## PGS1 CDP-diacylglycerol--glycerol-3-phosphate 3-phosphatidyltransferase, mitochondrial in Bos taurus

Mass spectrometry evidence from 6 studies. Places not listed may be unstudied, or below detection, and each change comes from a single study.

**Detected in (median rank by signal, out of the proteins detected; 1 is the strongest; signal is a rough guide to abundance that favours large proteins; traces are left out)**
• embryo	#380 of 1700 (1 study)
• 8-12 cell embryo	#400 of 1600 (1 study)
• 4-6 cell embryo	#450 of 1600 (1 study)
• oocytes	#350 of 840 (1 study)
• sperm	#1200 of 2500 (1 study)
• myoblasts	#1800 of 4800 (1 study)
• blastocyst	#1200 of 2000 (1 study)
• granulosa cells	#1800 of 4100 (1 study)

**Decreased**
• primary bovine myoblast lines derived from skeletal muscle and expanded in culture | conventional differentiation medium vs undifferentiated myoblasts in myoblast medium | 1.8× (n=2)